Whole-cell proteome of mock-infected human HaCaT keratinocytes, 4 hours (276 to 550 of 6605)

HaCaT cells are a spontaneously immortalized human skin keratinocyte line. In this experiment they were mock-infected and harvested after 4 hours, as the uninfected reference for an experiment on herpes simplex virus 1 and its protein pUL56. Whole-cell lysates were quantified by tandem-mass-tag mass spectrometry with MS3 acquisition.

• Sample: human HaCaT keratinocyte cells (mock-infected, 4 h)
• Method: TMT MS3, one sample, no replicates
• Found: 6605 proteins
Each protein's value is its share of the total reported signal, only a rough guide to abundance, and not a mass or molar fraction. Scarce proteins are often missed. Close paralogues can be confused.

rank	gene	description	abundance (%)
276	HNRNPA1	Heterogeneous nuclear ribonucleoprotein A1	0.059
277	HDGF	Hepatoma-derived growth factor	0.059
278	SRP54	Signal recognition particle subunit SRP54	0.059
279	DDX1	ATP-dependent RNA helicase DDX1	0.059
280	LASP1	LIM and SH3 domain protein 1	0.059
281	PPA1	Inorganic pyrophosphatase	0.059
282	RANGAP1	Ran GTPase-activating protein 1	0.059
283	BTF3	Transcription factor BTF3	0.058
284	TACSTD2	Tumor-associated calcium signal transducer 2	0.058
285	AP2B1	AP-2 complex subunit beta	0.058
286	KARS1	Lysine--tRNA ligase	0.058
287	COPG1	Coatomer subunit gamma-1	0.058
288	PSMA6	Proteasome subunit alpha type-6	0.058
289	ITGA6	Integrin alpha-6	0.058
290	HYOU1	Hypoxia up-regulated protein 1	0.058
291	EIF5A	Eukaryotic translation initiation factor 5A-1	0.058
292	SVIL	Supervillin	0.058
293	DDX17	Probable ATP-dependent RNA helicase DDX17	0.058
294	AHSA1	Activator of 90 kDa heat shock protein ATPase homolog 1	0.057
295	EHD4	EH domain-containing protein 4	0.057
296	PRPF6	Pre-mRNA-processing factor 6	0.057
297	ANLN	Anillin	0.057
298	DNMT1	DNA (cytosine-5)-methyltransferase 1	0.057
299	CAP1	Adenylyl cyclase-associated protein 1	0.057
300	RPS3A	Small ribosomal subunit protein eS1	0.056
301	PARK7	Parkinson disease protein 7	0.056
302	RECQL	ATP-dependent DNA helicase Q1	0.056
303	SEPTIN9	Septin-9	0.056
304	CLIP1	CAP-Gly domain-containing linker protein 1	0.056
305	CAD	Multifunctional protein CAD	0.056
306	MCM2	DNA replication licensing factor MCM2	0.056
307	RIF1	Telomere-associated protein RIF1	0.055
308	HECTD1	E3 ubiquitin-protein ligase HECTD1	0.055
309	LAMB3	Laminin subunit beta-3	0.055
310	TOP2B	DNA topoisomerase 2-beta	0.055
311	ATP5F1C	ATP synthase F(1) complex subunit gamma, mitochondrial	0.055
312	ANXA5	Annexin A5	0.054
313	CRYBG1	Beta/gamma crystallin domain-containing protein 1	0.054
314	RPL7A	Large ribosomal subunit protein eL8	0.054
315	PSMA5	Proteasome subunit alpha type-5	0.054
316	RPL24	Large ribosomal subunit protein eL24	0.054
317	ACIN1	Apoptotic chromatin condensation inducer in the nucleus	0.054
318	S100A10	Protein S100-A10	0.054
319	NIBAN2	Protein Niban 2	0.053
320	DHX15	ATP-dependent RNA helicase DHX15	0.053
321	DDX18	ATP-dependent RNA helicase DDX18	0.053
322	ST13	Hsc70-interacting protein	0.053
323	LMNB2	Lamin-B2	0.053
324	GOLGA4	Golgin subfamily A member 4	0.053
325	IMPDH2	Inosine-5'-monophosphate dehydrogenase 2	0.053
326	TMOD3	Tropomodulin-3	0.053
327	TPT1	Translationally-controlled tumor protein	0.053
328	NPEPPS	Puromycin-sensitive aminopeptidase	0.052
329	SLTM	SAFB-like transcription modulator	0.052
330	METAP2	Methionine aminopeptidase 2	0.052
331	RPL34	Large ribosomal subunit protein eL34	0.052
332	NUP93	Nuclear pore complex protein Nup93	0.052
333	EPB41L1	Band 4.1-like protein 1	0.052
334	RPL14	Large ribosomal subunit protein eL14	0.052
335	LARS1	Leucine--tRNA ligase, cytoplasmic	0.052
336	CENPF	Centromere protein F	0.052
337	RUVBL1	RuvB-like 1	0.052
338	PDLIM1	PDZ and LIM domain protein 1	0.052
339	PRDX6	Peroxiredoxin-6	0.051
340	GOLGB1	Golgin subfamily B member 1	0.051
341	HNRNPA3	Heterogeneous nuclear ribonucleoprotein A3	0.051
342	MDH1	Malate dehydrogenase, cytoplasmic	0.051
343	ITGB1	Integrin beta-1	0.051
344	GSPT1	Eukaryotic peptide chain release factor GTP-binding subunit ERF3A	0.051
345	TRIP11	Thyroid receptor-interacting protein 11	0.051
346	CFL2	Cofilin-2	0.051
347	EIF3C	Eukaryotic translation initiation factor 3 subunit C	0.051
348	POLR2A	DNA-directed RNA polymerase II subunit RPB1	0.051
349	DSG2	Desmoglein-2	0.051
350	SERBP1	SERPINE1 mRNA-binding protein 1	0.05
351	AIFM1	Apoptosis-inducing factor 1, mitochondrial	0.05
352	EIF4A2	Eukaryotic initiation factor 4A-II	0.05
353	PSMD12	26S proteasome non-ATPase regulatory subunit 12	0.05
354	CCAR2	Cell cycle and apoptosis regulator protein 2	0.05
355	BAIAP2	BAR/IMD domain-containing adapter protein 2	0.05
356	CNN3	Calponin-3	0.05
357	EEF1D	Elongation factor 1-delta	0.05
358	AIMP1	Aminoacyl tRNA synthase complex-interacting multifunctional protein 1	0.05
359	RPL13	Large ribosomal subunit protein eL13	0.05
360	MCM5	DNA replication licensing factor MCM5	0.05
361	OTUB1	Ubiquitin thioesterase OTUB1	0.049
362	PSME1	Proteasome activator complex subunit 1	0.049
363	SF3A1	Splicing factor 3A subunit 1	0.049
364	RPS2	Small ribosomal subunit protein uS5	0.049
365	SRRT	Serrate RNA effector molecule homolog	0.049
366	AHCTF1	Protein ELYS	0.049
367	PSMA1	Proteasome subunit alpha type-1	0.049
368	SON	Protein SON	0.049
369	TRAP1	Heat shock protein 75 kDa, mitochondrial	0.049
370	ANXA11	Annexin A11	0.048
371	DLD	Dihydrolipoyl dehydrogenase, mitochondrial	0.048
372	STAU1	Double-stranded RNA-binding protein Staufen homolog 1	0.048
373	TXNL1	Thioredoxin-like protein 1	0.048
374	RPL21	Large ribosomal subunit protein eL21	0.048
375	PSMC1	26S proteasome regulatory subunit 4	0.048
376	EEA1	Early endosome antigen 1	0.048
377	RPS24	Small ribosomal subunit protein eS24	0.048
378	SMARCA1	SWI/SNF-related matrix-associated actin-dependent regulator of chromatin subfamily A member 1	0.048
379	RPL17	Large ribosomal subunit protein uL22	0.048
380	ALYREF	THO complex subunit 4	0.048
381	RPL31	Large ribosomal subunit protein eL31	0.047
382	UACA	Uveal autoantigen with coiled-coil domains and ankyrin repeats	0.047
383	ABCE1	ATP-binding cassette sub-family E member 1	0.047
384	SYNCRIP	Heterogeneous nuclear ribonucleoprotein Q	0.047
385	UTP14A	U3 small nucleolar RNA-associated protein 14 homolog A	0.047
386	THBS1	Thrombospondin-1	0.047
387	RPS19	Small ribosomal subunit protein eS19	0.047
388	IMMT	MICOS complex subunit MIC60	0.047
389	AKAP9	A-kinase anchor protein 9	0.047
390	PDS5B	Sister chromatid cohesion protein PDS5 homolog B	0.047
391	MYO6	Unconventional myosin-VI	0.047
392	U2SURP	U2 snRNP-associated SURP motif-containing protein	0.047
393	PSMD11	26S proteasome non-ATPase regulatory subunit 11	0.047
394	PDCD6IP	Programmed cell death 6-interacting protein	0.047
395	TACC2	Transforming acidic coiled-coil-containing protein 2	0.047
396	EIF3M	Eukaryotic translation initiation factor 3 subunit M	0.047
397	DNAJA2	DnaJ homolog subfamily A member 2	0.047
398	PREP	Prolyl endopeptidase	0.046
399	GLOD4	Glyoxalase domain-containing protein 4	0.046
400	RPLP0	Large ribosomal subunit protein uL10	0.046
401	G3BP1	Ras GTPase-activating protein-binding protein 1	0.046
402	TPX2	Targeting protein for Xklp2	0.046
403	EFTUD2	116 kDa U5 small nuclear ribonucleoprotein component	0.046
404	RACK1	Small ribosomal subunit protein RACK1	0.046
405	LAD1	Ladinin-1	0.046
406	DIDO1	Death-inducer obliterator 1	0.046
407	RPL7	Large ribosomal subunit protein uL30	0.046
408	MCM4	DNA replication licensing factor MCM4	0.046
409	PPP2R1A	Serine/threonine-protein phosphatase 2A 65 kDa regulatory subunit A alpha isoform	0.046
410	OAT	Ornithine aminotransferase, mitochondrial	0.046
411	CNDP2	Cytosolic non-specific dipeptidase	0.046
412	XPO1	Exportin-1	0.045
413	TP53BP1	TP53-binding protein 1	0.045
414	LDHB	L-lactate dehydrogenase B chain	0.045
415	BZW1	eIF5-mimic protein 2	0.045
416	EDC4	Enhancer of mRNA-decapping protein 4	0.045
417	NSUN2	RNA cytosine C(5)-methyltransferase NSUN2	0.045
418	GOT2	Aspartate aminotransferase, mitochondrial	0.045
419	SSRP1	FACT complex subunit SSRP1	0.045
420	H3-4	Histone H3.1t	0.045
421	VPS4B	Vacuolar protein sorting-associated protein 4B	0.045
422	SH3GL1	Endophilin-A2	0.045
423	ECHS1	Enoyl-CoA hydratase, mitochondrial	0.045
424	CHORDC1	Cysteine and histidine-rich domain-containing protein 1	0.045
425	YWHAB	14-3-3 protein beta/alpha	0.045
426	DDX24	ATP-dependent RNA helicase DDX24	0.045
427	DDX27	Probable ATP-dependent RNA helicase DDX27	0.045
428	USP7	Ubiquitin carboxyl-terminal hydrolase 7	0.045
429	MCM3	DNA replication licensing factor MCM3	0.045
430	THRAP3	Thyroid hormone receptor-associated protein 3	0.045
431	GSTK1	Glutathione S-transferase kappa 1	0.044
432	PRDX5	Peroxiredoxin-5, mitochondrial	0.044
433	NAT10	RNA cytidine acetyltransferase	0.044
434	HK1	Hexokinase-1	0.044
435	RBMX	RNA-binding motif protein, X chromosome	0.044
436	APEX1	DNA repair nuclease/redox regulator APEX1	0.044
437	CLUH	Clustered mitochondria protein homolog	0.044
438	LMO7	LIM domain only protein 7	0.044
439	ECPAS	Proteasome adapter and scaffold protein ECM29	0.044
440	PSMA4	Proteasome subunit alpha type-4	0.044
441	TRMT10C	tRNA methyltransferase 10 homolog C	0.044
442	UPF1	Regulator of nonsense transcripts 1	0.043
443	ILF2	Interleukin enhancer-binding factor 2	0.043
444	PDS5A	Sister chromatid cohesion protein PDS5 homolog A	0.043
445	LAMC2	Laminin subunit gamma-2	0.043
446	LIG1	DNA ligase 1	0.043
447	MYCBP2	E3 ubiquitin-protein ligase MYCBP2	0.043
448	KIF23	Kinesin-like protein KIF23	0.043
449	PRKCSH	Glucosidase 2 subunit beta	0.043
450	NOP2	28S rRNA (cytosine(4447)-C(5))-methyltransferase	0.043
451	AKAP13	A-kinase anchor protein 13	0.043
452	AK2	Adenylate kinase 2, mitochondrial	0.043
453	UBTF	Nucleolar transcription factor 1	0.043
454	GDI1	Rab GDP dissociation inhibitor alpha	0.043
455	DEK	Protein DEK	0.042
456	LRRFIP1	Leucine-rich repeat flightless-interacting protein 1	0.042
457	DDX39B	Spliceosome RNA helicase DDX39B	0.042
458	RPL18A	Large ribosomal subunit protein eL20	0.042
459	SERPINB6	Serpin B6	0.042
460	HNRNPDL	Heterogeneous nuclear ribonucleoprotein D-like	0.042
461	CHMP2A	Charged multivesicular body protein 2a	0.042
462	CA2	Carbonic anhydrase 2	0.042
463	HNRNPD	Heterogeneous nuclear ribonucleoprotein D0	0.042
464	RBM25	RNA-binding protein 25	0.042
465	FAM83H	Protein FAM83H	0.042
466	XRN2	5'-3' exoribonuclease 2	0.042
467	PCBP2	Poly(rC)-binding protein 2	0.042
468	ASS1	Argininosuccinate synthase	0.042
469	TJP1	Tight junction protein 1	0.042
470	RSL1D1	Ribosomal L1 domain-containing protein 1	0.042
471	NUP153	Nuclear pore complex protein Nup153	0.042
472	RTCB	RNA-splicing ligase RtcB homolog	0.042
473	HNRNPF	Heterogeneous nuclear ribonucleoprotein F	0.042
474	PITPNB	Phosphatidylinositol transfer protein beta isoform	0.042
475	HTATSF1	17S U2 SnRNP complex component HTATSF1	0.042
476	SERPINB13	Serpin B13	0.042
477	ALDH18A1	Delta-1-pyrroline-5-carboxylate synthase	0.041
478	TES	Testin	0.041
479	KPNB1	Importin subunit beta-1	0.041
480	SRRM2	Serine/arginine repetitive matrix protein 2	0.041
481	SAE1	SUMO-activating enzyme subunit 1	0.041
482	RPL8	Large ribosomal subunit protein uL2	0.041
483	RPL13A	Large ribosomal subunit protein uL13	0.041
484	CAPZB	F-actin-capping protein subunit beta	0.041
485	GEMIN5	Gem-associated protein 5	0.041
486	PRPF3	U4/U6 small nuclear ribonucleoprotein Prp3	0.041
487	UTP20	Small subunit processome component 20 homolog	0.041
488	ATP2A3	Sarcoplasmic/endoplasmic reticulum calcium ATPase 3	0.041
489	H1-3	Histone H1.3	0.041
490	PLIN3	Perilipin-3	0.041
491	CDV3	Protein CDV3 homolog	0.041
492	FARSB	Phenylalanine--tRNA ligase beta subunit	0.041
493	ANXA7	Annexin A7	0.041
494	SPAG9	C-Jun-amino-terminal kinase-interacting protein 4	0.041
495	INF2	Inverted formin-2	0.041
496	EIF4A3	Eukaryotic initiation factor 4A-III	0.041
497	GANAB	Neutral alpha-glucosidase AB	0.041
498	CDC37	Hsp90 co-chaperone Cdc37	0.04
499	RRM1	Ribonucleoside-diphosphate reductase large subunit	0.04
500	MISP	Mitotic interactor and substrate of PLK1	0.04
501	HSPB1	Heat shock protein beta-1	0.04
502	SKP1	S-phase kinase-associated protein 1	0.04
503	SNRPD2	Small nuclear ribonucleoprotein Sm D2	0.04
504	MYO1C	Unconventional myosin-Ic	0.04
505	YWHAG	14-3-3 protein gamma	0.04
506	RRP12	RRP12-like protein	0.04
507	MPRIP	Myosin phosphatase Rho-interacting protein	0.04
508	ADIRF	Adipogenesis regulatory factor	0.04
509	DHX30	ATP-dependent RNA helicase DHX30	0.04
510	HSPA2	Heat shock-related 70 kDa protein 2	0.04
511	GLRX3	Glutaredoxin-3	0.04
512	H1-5	Histone H1.5	0.04
513	RPL10	Large ribosomal subunit protein uL16	0.04
514	BAZ1B	Tyrosine-protein kinase BAZ1B	0.04
515	MSH6	DNA mismatch repair protein Msh6	0.04
516	QARS1	Glutamine--tRNA ligase	0.04
517	SMARCA5	SWI/SNF-related matrix-associated actin-dependent regulator of chromatin subfamily A member 5	0.04
518	SMARCA4	SWI/SNF-related matrix-associated actin-dependent regulator of chromatin subfamily A member 4	0.04
519	ARHGEF2	Rho guanine nucleotide exchange factor 2	0.039
520	NARS1	Asparagine--tRNA ligase, cytoplasmic	0.039
521	HSPE1	10 kDa heat shock protein, mitochondrial	0.039
522	UGGT1	UDP-glucose:glycoprotein glucosyltransferase 1	0.039
523	SCEL	Sciellin	0.039
524	KIF11	Kinesin-like protein KIF11	0.039
525	IARS2	Isoleucine--tRNA ligase, mitochondrial	0.039
526	ETFB	Electron transfer flavoprotein subunit beta	0.039
527	NCAPD2	Condensin complex subunit 1	0.039
528	SNRNP70	U1 small nuclear ribonucleoprotein 70 kDa	0.039
529	WDR3	WD repeat-containing protein 3	0.039
530	LTA4H	Leukotriene A-4 hydrolase	0.039
531	YBX1	Y-box-binding protein 1	0.039
532	PSMB7	Proteasome subunit beta type-7	0.039
533	USP14	Ubiquitin carboxyl-terminal hydrolase 14	0.039
534	NUP214	Nuclear pore complex protein Nup214	0.039
535	UNC45A	Protein unc-45 homolog A	0.039
536	MTA2	Metastasis-associated protein MTA2	0.038
537	KMT2A	Histone-lysine N-methyltransferase 2A	0.038
538	PTMA	Prothymosin alpha	0.038
539	WDHD1	WD repeat and HMG-box DNA-binding protein 1	0.038
540	NOP58	Nucleolar protein 58	0.038
541	CAVIN1	Caveolae-associated protein 1	0.038
542	AP2A1	AP-2 complex subunit alpha-1	0.038
543	PSPC1	Paraspeckle component 1	0.038
544	EHD1	EH domain-containing protein 1	0.038
545	OGA	Protein O-GlcNAcase	0.038
546	IRF6	Interferon regulatory factor 6	0.038
547	CS	Citrate synthase, mitochondrial	0.038
548	KIF4A	Chromosome-associated kinesin KIF4A	0.038
549	MRE11	Double-strand break repair protein MRE11	0.038
550	MARCKS	Myristoylated alanine-rich C-kinase substrate	0.038